PEP-protein phosphotransferase system enzyme I (ptsI), Yersinia pestis

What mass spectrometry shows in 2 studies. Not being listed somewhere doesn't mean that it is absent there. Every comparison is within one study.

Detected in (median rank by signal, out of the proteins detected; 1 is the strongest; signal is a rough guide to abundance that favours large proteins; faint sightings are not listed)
• cultured cells: no. 170 of 1600 (1 study)
• flea proventriculus (Yersinia pestis with Xenopsylla cheopis): no. 320 of 1300 (1 study)

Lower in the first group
• Yersinia pestis KIM10+ grown in LB broth at 21 °C to mid-exponential phase | hdfR deletion vs wild type, grown at 21 °C | 1.5× (n=5)
• Yersinia pestis KIM10+ grown in LB broth at 37 °C to mid-exponential phase | hdfR deletion vs wild type, grown at 37 °C | 2× (n=5)